**rogdi – Protein rogdi, Drosophila melanogaster [Q9VVE2]**

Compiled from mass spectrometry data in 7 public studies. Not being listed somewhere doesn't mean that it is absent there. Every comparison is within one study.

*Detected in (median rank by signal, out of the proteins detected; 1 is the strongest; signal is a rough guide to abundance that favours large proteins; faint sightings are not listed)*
head; #1900 of 5300 (3 studies, 1200 to 2500)
S2R+ cells; #2500 of 4200 (1 study)
larva; #2800 of 5000 (1 study)
prepupa; #3400 of 6900 (1 study)

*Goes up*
P. entomophila infection (6 h) vs uninfected, in dissected guts of adult male Drosophila melanogaster: 1.6× (n=5)
P. entomophila infection (16 h) vs uninfected, in dissected guts of adult male Drosophila melanogaster: 1.6× (n=5)
P. entomophila infection (16 h) vs uninfected, in dissected guts of adult female Drosophila melanogaster: 2.1× (n=5)

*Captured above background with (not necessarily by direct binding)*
MIM-Emerald pull-down vs yw control pull-down, in anti-GFP pull-downs from salivary glands of third instar Drosophila melanogaster larvae: quantified only in MIM-Emerald (n=4)